Uncharacterized protein (WBP11) in Bos taurus [E1BNM6]

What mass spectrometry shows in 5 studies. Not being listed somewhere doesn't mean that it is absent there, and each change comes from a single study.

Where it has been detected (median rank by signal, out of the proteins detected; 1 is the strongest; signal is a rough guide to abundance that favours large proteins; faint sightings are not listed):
  MDBK cells (Bos taurus with Caprine alphaherpesvirus 1)	rank 1500 of 3100 (1 study)
  MDBK cells	rank 1500 of 3100 (1 study)
  testis	rank 2100 of 4400 (1 study)
  myoblasts	rank 2500 of 4800 (1 study)
  anterior pituitary	rank 2500 of 3800 (1 study)
  arcuate nucleus	rank 2900 of 4300 (1 study)